Subcellular proteome aspirated from the D11 blastomere of 16-cell Xenopus laevis embryos [1-203 of 1218]

About 10 nL of cytoplasm, roughly a tenth of the cell's content, was drawn by capillary microsampling from the left dorsal-animal midline cell (D11) of live 16-cell Xenopus laevis embryos. About 5 ng of the resulting tryptic peptides was analysed by capillary electrophoresis–electrospray mass spectrometry with data-independent acquisition. The embryos continue developing after sampling, which makes it possible to profile an identified cell in its native context.

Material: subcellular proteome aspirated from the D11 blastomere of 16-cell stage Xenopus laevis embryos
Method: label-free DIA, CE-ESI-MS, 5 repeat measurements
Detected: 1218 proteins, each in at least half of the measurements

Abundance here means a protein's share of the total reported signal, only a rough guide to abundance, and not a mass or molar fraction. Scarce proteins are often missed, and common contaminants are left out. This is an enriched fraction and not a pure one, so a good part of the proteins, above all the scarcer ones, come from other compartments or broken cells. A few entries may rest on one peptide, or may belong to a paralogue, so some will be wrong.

Gene	Accession	Protein	Amount (%)	Seen in
XELAEV_18022892mg	A0A1L8GLT4	Uncharacterized protein	25	5/5
vtga2.L	A0A1L8GLL5	Uncharacterized protein	8.9	5/5
XELAEV_18025047mg	A0A1L8GFH3	Uncharacterized protein	8.8	5/5
XELAEV_18022891mg	A0A1L8GLM1	Vitellogenin-A1	1.7	5/5
tubb4b.L	A0A1L8F5P2	Tubulin beta chain	1.2	5/5
acta1.L	Q6IP22	MGC79012 protein	1.1	5/5
gapdh.L	Q8AY70	Glyceraldehyde-3-phosphate dehydrogenase	1.1	5/5
eef1a1o.L	A0A1L8HFS9	Elongation factor 1-alpha	1.1	5/5
actb.L	A0A1L8EM44	Uncharacterized protein	0.85	5/5
plin2.S	Q641I6	Perilipin	0.74	5/5
atp5f1a.L	Q68EY5	ATP synthase subunit alpha	0.63	5/5
ppia.S	Q8AVP8	Peptidyl-prolyl cis-trans isomerase	0.62	5/5
tpi1.L	A0A1L8FIG2	Triosephosphate isomerase	0.62	5/5
XELAEV_18039573mg	A0A1L8F9K5	SERPIN domain-containing protein	0.56	5/5
LOC397931	Q5U4V6	Tubulin alpha chain	0.53	5/5
XELAEV_18035769mg	A0A1L8FGH8	Uncharacterized protein	0.5	5/5
XELAEV_18036725mg	Q7ZY52	Glyceraldehyde-3-phosphate dehydrogenase	0.46	5/5
rplp1.L	Q6P699	MGC68562 protein	0.46	5/5
XELAEV_18037480mg	A0A1L8FG49	2-phospho-D-glycerate hydro-lyase	0.45	5/5
rps25.L	Q6DJJ1	40S ribosomal protein S25	0.44	5/5
mdh1.L	A0A1L8G769	Malate dehydrogenase	0.43	5/5
hsp90ab1	Q6AZV1	Heat shock cognate protein HSP 90-beta	0.41	5/5
ldhb.S	A0A1L8GQX2	L-lactate dehydrogenase	0.38	5/5
XELAEV_18023090mg	A0A1L8GM68	40S ribosomal protein S8	0.35	5/5
ckb.L	A0A1L8FA08	Creatine kinase	0.35	5/5
XELAEV_18018020mg	A0A1L8GZW7	Pyruvate kinase	0.34	5/5
XELAEV_18011525mg	A0A1L8HCN3	CCT-theta	0.32	5/5
rps3.L	A0A1L8HJY0	DNA-(apurinic or apyrimidinic site) lyase	0.32	5/5
gstm1.S	Q7SZ23	Glutathione transferase	0.31	5/5
grhpr.2.L	Q498I1	LOC398508 protein	0.3	5/5
LOC398139	Q6NTP7	Aconitate hydratase, mitochondrial	0.28	5/5
fau.L	A0A1L8GCW7	40S ribosomal protein S30	0.28	5/5
cndp2.S	Q7T0R7	Cn2-prov protein	0.27	5/5
rps14.S	Q6PI76	Rps14-prov protein	0.27	5/5
atp5f1b.L	A0A1L8HHY6	ATP synthase subunit beta	0.27	5/5
rpl11.L	A0A1L8HFU5	60S ribosomal protein L11	0.27	5/5
tpi1.S	A0A1L8FDX2	Triosephosphate isomerase	0.26	5/5
XELAEV_18014822mg	B7ZPG6	RING-type E3 ubiquitin transferase	0.25	5/5
hpgds.S	A0A1L8HMC5	glutathione transferase	0.24	5/5
eef2.1.L	Q7ZXP8	Elongation factor 2	0.23	5/5
tktl2.L	Q9I8J7	MGC69114 protein	0.23	5/5
rpsa.L	Q7ZX07	40S ribosomal protein SA	0.23	5/5
rpl30.S	Q7SZC0	60S ribosomal protein L30	0.23	5/5
pgam1.L	Q6IRQ8	Phosphoglycerate mutase	0.23	5/5
XELAEV_18041589mg	A0A1L8F1B9	60S ribosomal protein L7a	0.22	5/5
XELAEV_18015312mg	A0A1L8H824	Malate dehydrogenase	0.22	5/5
calm2.L	A0A1L8G5X8	Uncharacterized protein	0.22	5/5
gpi.L	A0A1L8GL32	Glucose-6-phosphate isomerase	0.22	5/5
XELAEV_18044446mg	A0A1L8EVI2	Uncharacterized protein	0.22	5/5
XELAEV_18015505mg	A0A1L8H8P5	60S ribosomal protein L31	0.21	5/5
hspa1l.S	Q8AVE2	Hsc70 protein	0.21	5/5
XELAEV_18038198mg	A0A1L8F5R3	60S ribosomal protein L12	0.21	5/5
rps16	A0A1L8GUP1	Uncharacterized protein	0.2	5/5
ndufv2.L	A0A1L8FYH9	NADH dehydrogenase [ubiquinone] flavoprotein 2, mitochondrial	0.2	5/5
MGC82636	Q6GPT0	Adipocyte-type fatty acid-binding protein	0.2	5/5
XELAEV_18023555mg	A0A1L8GNG2	STI1 domain-containing protein	0.2	5/5
vwa5a.2.L	A0A1L8I343	von Willebrand factor A domain containing 5A, gene 2 L homeolog isoform X1	0.2	5/5
plin2.L	Q6IP21	Perilipin	0.2	5/5
rpl4.L	A0A1L8H195	Ribos_L4_asso_C domain-containing protein	0.19	5/5
XELAEV_18033797mg	A0A1L8FTA2	Large ribosomal subunit protein uL30	0.19	5/5
XELAEV_18045095mg	A0A1L8EXB9	GLOBIN domain-containing protein	0.19	5/5
serpinb6.L	Q7SYX2	MGC64421 protein	0.19	5/5
XELAEV_18030053mg	A0A1L8G5E7	40S ribosomal protein S7	0.19	5/5
cirbp.S	A0A1L8HN75	RRM domain-containing protein	0.18	5/5
XB5745823.L	A0A1L8EQ13	GLOBIN domain-containing protein	0.18	5/5
XELAEV_18019673mg	A0A1L8H4P1	CSD domain-containing protein	0.18	5/5
rack1.L	Q8AVP6	Gnb2l1-prov protein	0.18	5/5
rps28p9.L	Q66KP7	40S ribosomal protein S28	0.18	5/5
rpl10.L	A0A1L8F5F1	Ribosomal_L16 domain-containing protein	0.18	5/5
ran.L	A0A1L8HQI1	GTP-binding nuclear protein Ran	0.18	5/5
rpl23a.L	A0A1L8H4S4	Ribosomal_L23eN domain-containing protein	0.17	5/5
rpl24.L	A0A1L8H8B8	TRASH domain-containing protein	0.17	5/5
aldoc.L	Q9PSX0	Fructose-bisphosphate aldolase	0.17	5/5
hspe1.L	Q6NUG0	10 kDa chaperonin	0.17	5/5
rpl17.L	A0A1L8I3J8	60S ribosomal protein L17	0.17	5/5
rpl29.S	Q66KW1	60S ribosomal protein L29	0.17	5/5
XELAEV_18022830mg	A0A1L8GLG8	Aspartate aminotransferase	0.17	5/5
rpl38.L	Q66KV2	60S ribosomal protein L38	0.16	5/5
XELAEV_18035433mg	A0A1L8FLJ6	ATP synthase subunit	0.16	5/5
eif5a.L	Q7ZXG3	Eukaryotic translation initiation factor 5A-1	0.16	5/5
XELAEV_18017873mg	A0A1L8GZI9	Tubulin alpha chain	0.16	5/5
XELAEV_18020741mg	A0A1L8GT87	40S ribosomal protein S17	0.16	5/5
XELAEV_18029570mg	A0A1L8G3T0	26S proteasome non-ATPase regulatory subunit 1	0.16	5/5
XELAEV_18011173mg	A0A1L8HSA2	Transitional endoplasmic reticulum ATPase	0.15	5/5
XELAEV_18044959mg	A0A1L8EWY3	Elongation factor 1-beta	0.15	5/5
cct4.L	Q6GN66	T-complex protein 1 subunit delta	0.15	5/5
XELAEV_18035926mg	A0A1L8FN04	Ribosomal_L18e/L15P domain-containing protein	0.15	5/5
XELAEV_18041207mg	A0A1L8F028	Alpha-1,4 glucan phosphorylase	0.15	5/5
XELAEV_18000461mg	A0A1L8EMU2	Small ubiquitin-related modifier	0.15	5/5
rps18.L	Q6NTT2	40S ribosomal protein S18	0.15	5/5
rpl27a.L	Q7SZB2	60S ribosomal protein L27a	0.15	5/5
prdx6.S	Q7SYQ4	1-Cys peroxiredoxin	0.14	5/5
mgst3.L	Q5PQ49	LOC495981 protein	0.14	5/5
XELAEV_18037805mg	Q7ZYU4	40S ribosomal protein S9	0.14	5/5
got1.S	Q7ZTK9	Aspartate aminotransferase	0.14	5/5
ywhaq.S	Q7ZXH6	Ywhaq-prov protein	0.14	5/5
phb2.S	Q6DEB3	Prohibitin	0.14	5/5
atic.L	Q3KQ54	AICAR transformylase/inosine monophosphate cyclohydrolase	0.14	5/5
cfl1.S	A0A1L8GCW3	ADF-H domain-containing protein	0.13	5/5
rpl27.L	A0A1L8ETY8	60S ribosomal protein L27	0.13	5/5
gdi2.L	A0A1L8GZG8	Rab GDP dissociation inhibitor	0.13	5/5
XELAEV_18042936mg	A0A1L8F536	40S ribosomal protein S27	0.13	5/5
XELAEV_18047771mg	A0A1L8EQX4	40S ribosomal protein S2	0.13	5/5
XELAEV_18038443mg	A0A1L8F1W6	60S ribosomal protein L35	0.13	5/5
XELAEV_18031110mg	A0A1L8FWH1	60S ribosomal protein L14	0.13	5/5
mdh2.L	Q6B4U5	Malate dehydrogenase	0.13	5/5
XELAEV_18042888mg	A0A1L8F4Y5	T-complex protein 1 subunit gamma	0.13	5/5
hspd1.S	Q6IP60	60 kDa chaperonin	0.13	5/5
XELAEV_18014861mg	A0A1L8H6Z2	Ribosomal protein	0.13	5/5
XELAEV_18010675mg	A0A1L8HQV0	60S ribosomal protein L6	0.12	5/5
gstt1.L	Q6INS0	Glutathione transferase	0.12	5/5
XELAEV_18011128mg	A0A1L8HS35	ATP synthase subunit alpha	0.12	5/5
rpl13.S	Q6DJN5	60S ribosomal protein L13	0.12	5/5
pkm.S	A0A1L8GTD6	Pyruvate kinase	0.12	5/5
cs.S	A0A1L8H9L7	Citrate synthase	0.12	5/5
XELAEV_18034625mg	A0A1L8FJ84	Glutathione S-transferase omega	0.12	5/5
lap3.L	A0A1L8HTP1	Cysteinylglycine-S-conjugate dipeptidase	0.12	5/5
lgals3.L	Q7ZSY1	Galectin	0.11	5/5
pa2g4.L	Q6GNV0	MGC80858 protein	0.11	5/5
XELAEV_18044802mg	A0A1L8EWI1	Formimidoyltransferase-cyclodeaminase	0.11	5/5
XELAEV_18004373mg	A0A1L8EJP8	40S ribosomal protein S24	0.11	5/5
ahcy.S	A0A1L8EMK3	Adenosylhomocysteinase	0.11	5/5
eif4a1.L	Q6NU02	RNA helicase	0.11	5/5
XELAEV_18010175mg	A0A1L8HPG3	HABP4_PAI-RBP1 domain-containing protein	0.11	5/5
gatd3alc.1.L	A0A1L8F736	Glutamine amidotransferase-like class 1 domain-containing protein 3A, mitochondrial	0.11	5/5
PRDX2	G3GBS3	Peroxiredoxin 2	0.11	5/5
aco2.S	Q6DKB9	Aconitate hydratase, mitochondrial	0.11	5/5
rpl21.L	Q7SZB3	60S ribosomal protein L21	0.11	5/5
cct2.S	Q8AVB7	CCT-beta	0.11	5/5
phb.L	Q7ZYF7	Prohibitin	0.11	5/5
XELAEV_18028947mg	A0A1L8G1Y2	CCT-alpha	0.1	5/5
XELAEV_18047438mg	A0A1L8EQ17	ATP synthase membrane subunit f	0.1	5/5
rpl29.L	Q7SZA5	60S ribosomal protein L29	0.1	5/5
XELAEV_18032951mg	A2VDA2	EF-hand domain-containing protein	0.1	5/5
psma7.L	A0A1L8ELQ5	Proteasome subunit alpha type	0.1	5/5
katnal2.L	A0A1L8I2W9	Katanin p60 ATPase-containing subunit A-like 2	0.1	3/5
rps13.S	A0A1L8GE65	40S ribosomal protein S13	0.1	5/5
XELAEV_18045954mg	A0A1L8EKT2	Importin N-terminal domain-containing protein	0.099	5/5
hspe1.S	A0A1L8EPX5	10 kDa chaperonin	0.098	5/5
cct6a.L	A0A1L8HG76	T-complex protein 1 subunit zeta	0.098	5/5
rpl28.S	Q66KV6	60S ribosomal protein L28	0.097	5/5
nans.L	Q66KH0	MGC84329 protein	0.097	5/5
ddx6.L	A0A1L8FLL9	RNA helicase	0.096	5/5
pgam1.S	Q6AZP8	Phosphoglycerate mutase	0.096	5/5
XELAEV_18009640mg	A0A1L8HMU9	Tr-type G domain-containing protein	0.096	5/5
got2.S	A0A1L8GFD3	Aspartate aminotransferase	0.094	5/5
XELAEV_18024368mg	A0A1L8GDJ2	Cathepsin D	0.093	5/5
XELAEV_18015861mg	A0A1L8H9L3	Uncharacterized protein	0.093	5/5
XB5727280.L	A0A1L8HWT7	Uncharacterized protein XB5727280.L	0.092	5/5
XELAEV_18016554mg	A0A1L8HBN8	Uncharacterized protein	0.092	5/5
cct8.S	A0A1L8H537	CCT-theta	0.092	5/5
cct7.L	A0A1L8HSP3	T-complex protein 1 subunit eta	0.092	5/5
rps23.S	Q6AZL9	40S ribosomal protein S23	0.091	5/5
tubb4a.L	A0A1L8H339	Tubulin beta chain	0.09	5/5
rplp0.L	A0A1L8I062	60S acidic ribosomal protein P0	0.09	5/5
park7.L	Q6NTU4	Maillard deglycase	0.09	5/5
pcna.L	Q9I893	Proliferating cell nuclear antigen	0.09	5/5
rps19.S	A0A310TRG4	40S ribosomal protein S19	0.089	5/5
psma6.L	Q6AZR7	Proteasome subunit alpha type	0.088	5/5
kpna7.S	A0A1L8EPY1	Importin subunit alpha	0.088	5/5
cox5a.L	A0A1L8GTA1	Cytochrome c oxidase polypeptide Va	0.088	5/5
XELAEV_18017961mg	A0A1L8GZZ1	Peptidase M60 domain-containing protein	0.088	5/5
pgd.L	Q6PB25	6-phosphogluconate dehydrogenase, decarboxylating	0.087	5/5
XELAEV_18045948mg	Q6GNH1	60S ribosomal protein L23	0.086	5/5
XB22164552.S	A0A1L8H5M0	Cystatin domain-containing protein	0.085	5/5
XELAEV_18028315mg	A0A1L8GCM7	Enoyl-CoA hydratase	0.084	5/5
XELAEV_18025187mg	A0A1L8GFV8	SHNi-TPR domain-containing protein	0.083	5/5
rps6.S	A0A1L8HNW4	40S ribosomal protein S6	0.083	5/5
mdh1.S	A0A1L8G0L3	Malate dehydrogenase	0.083	5/5
XB5843130.S	A4FVF5	60S acidic ribosomal protein P2	0.083	5/5
XELAEV_18009743mg	A0A1L8HN68	ATP synthase subunit e, mitochondrial	0.082	5/5
XELAEV_18026411mg	A0A1L8G6W7	HATPase_c domain-containing protein	0.082	5/5
XELAEV_18040190mg	A0A1L8FBB8	Pentaxin	0.081	5/5
XELAEV_18005622mg	A0A1L8HUR5	Annexin	0.081	5/5
hspa9.S	Q7ZX34	75 kDa glucose-regulated protein	0.081	5/5
rps15a.S	A0A1L8EQ61	40S ribosomal protein S15a	0.081	5/5
XELAEV_18035949mg	A0A1L8FN11	60S ribosomal protein L28	0.08	5/5
XELAEV_18009011mg	A0A1L8HL50	Ubiquitin carboxyl-terminal hydrolase	0.08	5/5
XELAEV_18022995mg	A0A1L8GLW9	EF-hand domain-containing protein	0.08	5/5
XELAEV_18036862mg	A0A1L8FEE7	Ubiquitin carboxyl-terminal hydrolase	0.078	5/5
XELAEV_18037699mg	A0A1L8FGR3	Ribosomal_L18e/L15P domain-containing protein	0.077	5/5
slc25a5.L	Q9I9M9	ADP/ATP translocase	0.077	5/5
anxa1.1.S	Q7SZ11	Annexin	0.075	5/5
pdia3.L	A0A1L8H0R6	Protein disulfide-isomerase	0.075	5/5
rps6.L	Q7ZYU0	40S ribosomal protein S6	0.074	5/5
XELAEV_18022248mg	A0A1L8GJV4	Uncharacterized protein	0.074	5/5
acadm.L	Q66J53	Medium-chain specific acyl-CoA dehydrogenase, mitochondrial	0.073	5/5
XELAEV_18024007mg	A0A1L8GPQ3	Uncharacterized protein	0.072	5/5
XELAEV_18008996mg	A0A1L8HL68	60S ribosomal protein L9	0.072	5/5
tuba1b.L	A0A1L8H9K3	Tubulin alpha chain	0.072	5/5
psma5.S	Q6GP03	Proteasome subunit alpha type	0.072	5/5
XELAEV_18041172mg	A0A1L8EZY5	Creatine kinase	0.071	5/5
acadl.L	Q6DDM7	Long-chain specific acyl-CoA dehydrogenase, mitochondrial	0.071	5/5
XELAEV_18042225mg	A0A1L8F302	Phosphoglycerate kinase	0.07	5/5
XELAEV_18017384mg	A0A1L8GY66	HATPase_c domain-containing protein	0.07	5/5
psmb6.L	Q3KPV9	Proteasome subunit beta	0.069	5/5
rplp2.S	Q6GQC6	60S acidic ribosomal protein P2	0.069	5/5
nap1l1.L	A0A1L8GYL4	Uncharacterized protein	0.068	5/5
XELAEV_18034085mg	A0A1L8FU52	Uncharacterized protein	0.068	5/5
psmc2.L	A0A1L8GTU4	26S proteasome AAA-ATPase subunit RPT1	0.068	5/5
cap1.L	Q6DE60	Adenylyl cyclase-associated protein	0.067	5/5
lta4h.L	Q6IP81	Leukotriene A-4 hydrolase	0.066	5/5
psmd14.S	Q7ZX92	26S proteasome regulatory subunit RPN11	0.066	5/5

Vitellogenin-derived yolk proteins sit at the top, consistent with the yolk-rich cytoplasm of early frog blastomeres. Perilipin ranks high, which fits the lipid droplets in egg cytoplasm. Cytoskeletal proteins (tubulins, actins), glycolytic enzymes, creatine kinase B and ribosomal proteins make up much of the remaining top entries.